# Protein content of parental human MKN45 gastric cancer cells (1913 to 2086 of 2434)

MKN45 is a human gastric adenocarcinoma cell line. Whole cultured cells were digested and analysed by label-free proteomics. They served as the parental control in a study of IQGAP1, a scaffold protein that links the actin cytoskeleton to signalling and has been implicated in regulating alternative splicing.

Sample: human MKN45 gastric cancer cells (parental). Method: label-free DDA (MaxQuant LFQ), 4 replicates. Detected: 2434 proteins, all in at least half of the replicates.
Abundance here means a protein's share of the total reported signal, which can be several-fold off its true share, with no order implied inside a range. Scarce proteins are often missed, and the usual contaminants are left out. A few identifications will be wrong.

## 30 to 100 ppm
ACOT1/ACOT2 (Acyl-coenzyme A thioesterase 1); APPL1 (DCC-interacting protein 13-alpha); ARPC5 (Actin-related protein 2/3 complex subunit 5); BET1 (BET1 homolog); CAV2 (Caveolin-2); CEMIP (Cell migration-inducing and hyaluronan-binding protein); COPS3 (COP9 signalosome complex subunit 3); DAP3 (Small ribosomal subunit protein mS29); DNMBP (Dynamin-binding protein); ERAP2 (Endoplasmic reticulum aminopeptidase 2); ESD (S-formylglutathione hydrolase); ESRP1 (Epithelial splicing regulatory protein 1); FERMT2 (Fermitin family homolog 2); FKBP15 (FK506-binding protein 15); HMBS (Porphobilinogen deaminase); HSPBP1 (Hsp70-binding protein 1); LRP10 (Low-density lipoprotein receptor-related protein 10); LUC7L3 (Luc7-like protein 3); MARK2 (Serine/threonine-protein kinase MARK2); METAP1 (Methionine aminopeptidase 1); MGAT1 (Alpha-1,3-mannosyl-glycoprotein 2-beta-N-acetylglucosaminyltransferase); MRPL54 (Large ribosomal subunit protein mL54); NOP56 (Nucleolar protein 56); NUP35 (Nucleoporin NUP35).
PBXIP1 (Pre-B-cell leukemia transcription factor-interacting protein 1); PNPO (Pyridoxine-5'-phosphate oxidase); RPS6KA3 (Ribosomal protein S6 kinase alpha-3); RUFY1 (RUN and FYVE domain-containing protein 1); SF3A3 (Splicing factor 3A subunit 3); SF3B3 (Splicing factor 3B subunit 3); TMBIM6 (Bax inhibitor 1); TMED1 (Transmembrane emp24 domain-containing protein 1); TSPAN3 (Tetraspanin-3); VPS45 (Vacuolar protein sorting-associated protein 45); XPO5 (Exportin-5).

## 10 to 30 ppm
ABHD17C (Alpha/beta hydrolase domain-containing protein 17C); ADISSP (Adipose-secreted signaling protein); AGMAT (Guanidino acid hydrolase, mitochondrial); ALDH4A1 (Delta-1-pyrroline-5-carboxylate dehydrogenase, mitochondrial); ALG3 (Dol-P-Man:Man(5)GlcNAc(2)-PP-Dol alpha-1,3-mannosyltransferase); ARL2 (ADP-ribosylation factor-like protein 2); ATP6V1H (V-type proton ATPase subunit H); B4GALT4 (Beta-1,4-galactosyltransferase 4); BUD31 (Protein BUD31 homolog).
CAB39 (Calcium-binding protein 39); CAPN5 (Calpain-5); CAVIN1 (Caveolae-associated protein 1); CDC42EP1 (Cdc42 effector protein 1); CDC42EP4 (Cdc42 effector protein 4); CDIPT (CDP-diacylglycerol--inositol 3-phosphatidyltransferase); CDK5RAP3 (CDK5 regulatory subunit-associated protein 3); CEP55 (Centrosomal protein of 55 kDa); CHMP1A (Charged multivesicular body protein 1a).
CLIC4 (Chloride intracellular channel protein 4); CNDP2 (Cytosolic non-specific dipeptidase); CNNM4 (Metal transporter CNNM4); CNOT9 (CCR4-NOT transcription complex subunit 9); CTSB (Cathepsin B); DBT (Lipoamide acyltransferase component of branched-chain alpha-keto acid dehydrogenase complex, mitochondrial); DDB1 (DNA damage-binding protein 1); DDX19A (ATP-dependent RNA helicase DDX19A); DIABLO (Diablo IAP-binding mitochondrial protein).
DNAJA4 (DnaJ homolog subfamily A member 4); DOLPP1 (Dolichyldiphosphatase 1); DPP4 (Dipeptidyl peptidase 4); ENAH (Protein enabled homolog); ERGIC3 (Endoplasmic reticulum-Golgi intermediate compartment protein 3); EXD2 (Exonuclease 3'-5' domain-containing protein 2); FDPS (Farnesyl pyrophosphate synthase); FLNC (Filamin-C); GEMIN4 (Gem-associated protein 4).
GOLT1B (Vesicle transport protein GOT1B); HAT1 (Histone acetyltransferase type B catalytic subunit); HAX1 (HCLS1-associated protein X-1); HDHD5 (Haloacid dehalogenase-like hydrolase domain-containing 5); HNRNPUL1 (Heterogeneous nuclear ribonucleoprotein U-like protein 1); HPRT1 (Hypoxanthine-guanine phosphoribosyltransferase); HSP90AB4P (Putative heat shock protein HSP 90-beta 4); IGF2R (Cation-independent mannose-6-phosphate receptor); IPO11 (Importin-11).
IRF2BP2 (Interferon regulatory factor 2-binding protein 2); ISOC2 (Isochorismatase domain-containing protein 2); ITGA3 (Integrin alpha-3); JAK1 (Tyrosine-protein kinase JAK1); KPNA4 (Importin subunit alpha-3); L2HGDH (L-2-hydroxyglutarate dehydrogenase, mitochondrial); LIMS1 (LIM and senescent cell antigen-like-containing domain protein 1); LMF2 (Lipase maturation factor 2); LPCAT2 (Lysophosphatidylcholine acyltransferase 2).
LSM12 (Protein LSM12); MAP4K4 (Mitogen-activated protein kinase kinase kinase kinase 4); MCM5 (DNA replication licensing factor MCM5); MCM6 (DNA replication licensing factor MCM6); MFN2 (Mitofusin-2); MMS19 (MMS19 nucleotide excision repair protein homolog); MPRIP (Myosin phosphatase Rho-interacting protein); MRPS27 (Small ribosomal subunit protein mS27); MRPS33 (Small ribosomal subunit protein mS33).
MRPS35 (Small ribosomal subunit protein mS35); MRRF (Ribosome-recycling factor, mitochondrial); MRTO4 (mRNA turnover protein 4 homolog); MT-ND4 (NADH-ubiquinone oxidoreductase chain 4); MYADM (Myeloid-associated differentiation marker); MYO1E (Unconventional myosin-Ie); NBAS (NBAS subunit of NRZ tethering complex); NDUFS5 (NADH dehydrogenase [ubiquinone] iron-sulfur protein 5); NECAP2 (Adaptin ear-binding coat-associated protein 2).
NEK9 (Serine/threonine-protein kinase Nek9); NELFB (Negative elongation factor B); NLRP2 (NACHT, LRR and PYD domains-containing protein 2); NPTN (Neuroplastin); NT5DC2 (5'-nucleotidase domain-containing protein 2); NUCKS1 (Nuclear ubiquitous casein and cyclin-dependent kinase substrate 1); NUMB (Protein numb homolog); NUP205 (Nuclear pore complex protein Nup205); NUP54 (Nucleoporin p54).
NUP62 (Nuclear pore glycoprotein p62); OAS3 (2'-5'-oligoadenylate synthase 3); OSBPL3 (Oxysterol-binding protein-related protein 3); OSTF1 (Osteoclast-stimulating factor 1); PCYT1A/PCYT1B (Choline-phosphate cytidylyltransferase A); PEX14 (Peroxisomal membrane protein PEX14); PFKL (ATP-dependent 6-phosphofructokinase, liver type); PGM1 (Phosphoglucomutase-1); PIGU (GPI-anchor transamidase component PIGU).
PISD (Phosphatidylserine decarboxylase proenzyme, mitochondrial); PPFIBP1 (Liprin-beta-1); PPM1G (Protein phosphatase 1G); PPP1R12A (Protein phosphatase 1 regulatory subunit 12A); PRMT1 (Protein arginine N-methyltransferase 1); PRODH (Proline dehydrogenase 1, mitochondrial); PSAT1 (Phosphoserine aminotransferase); PSMB2 (Proteasome subunit beta type-2); PTK7 (Inactive tyrosine-protein kinase 7).
RAB3GAP2 (Rab3 GTPase-activating protein non-catalytic subunit); RBBP7/RBBP4 (Histone-binding protein RBBP7); RFC4 (Replication factor C subunit 4); RHOF (Rho-related GTP-binding protein RhoF); RHOT1 (Mitochondrial Rho GTPase 1); RNF149 (E3 ubiquitin-protein ligase RNF149); RP2 (Protein XRP2); RPA3 (Replication protein A 14 kDa subunit); S100A16 (Protein S100-A16).
SCFD2 (Sec1 family domain-containing protein 2); SELENOS (Selenoprotein S); SFXN4 (Sideroflexin-4); SLC35A2 (UDP-galactose translocator); SLC38A2 (Sodium-coupled neutral amino acid symporter 2); SNX12 (Sorting nexin-12); SNX17 (Sorting nexin-17); SNX27 (Sorting nexin-27); SORL1 (Sortilin-related receptor).
STEAP1/STEAP1B (STEAP1 protein); STK26 (Serine/threonine-protein kinase 26); STX18 (Syntaxin-18); SUCLG2 (Succinate--CoA ligase [GDP-forming] subunit beta, mitochondrial); SULT2B1 (Sulfotransferase 2B1); SYNJ2BP (Synaptojanin-2-binding protein); SYVN1 (E3 ubiquitin-protein ligase synoviolin); TAX1BP1 (Tax1-binding protein 1); TBK1 (Serine/threonine-protein kinase TBK1).
TM9SF1 (Transmembrane 9 superfamily member 1); TMEM161A (Transmembrane protein 161A); TMEM245 (Transmembrane protein 245); TOR1AIP2 (Torsin-1A-interacting protein 2); TTK (Dual specificity protein kinase TTK); UBE2L6 (Ubiquitin/ISG15-conjugating enzyme E2 L6); UBLCP1 (Ubiquitin-like domain-containing CTD phosphatase 1); UPK1B (Uroplakin-1b); WBP11 (WW domain-binding protein 11).
XPO7 (Exportin-7); YTHDC2 (3'-5' RNA helicase YTHDC2); ZC3H15 (Zinc finger CCCH domain-containing protein 15); ZFPL1 (Zinc finger protein-like 1).